**Rattus norvegicus Shisa4 (Proline rich membrane protein)**

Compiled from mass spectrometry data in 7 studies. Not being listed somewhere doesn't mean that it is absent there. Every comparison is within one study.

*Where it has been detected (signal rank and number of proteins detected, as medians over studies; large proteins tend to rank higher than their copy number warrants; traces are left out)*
bone marrow mesenchymal stromal cells  no. 3800 of 7300 (1 study)
frontal cortex  no. 3600 of 5800 (2 studies, 2400 to 4700)
hippocampus  no. 4800 of 8500 (2 studies, 4400 to 5100)

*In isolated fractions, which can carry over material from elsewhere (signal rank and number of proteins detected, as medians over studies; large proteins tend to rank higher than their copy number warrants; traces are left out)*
brain, synaptic vesicles  no. 650 of 3200 (1 study)

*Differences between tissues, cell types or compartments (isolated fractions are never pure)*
synaptic vesicle fraction vs synaptosome fraction [Rattus norvegicus brain]: 5x higher (n=3)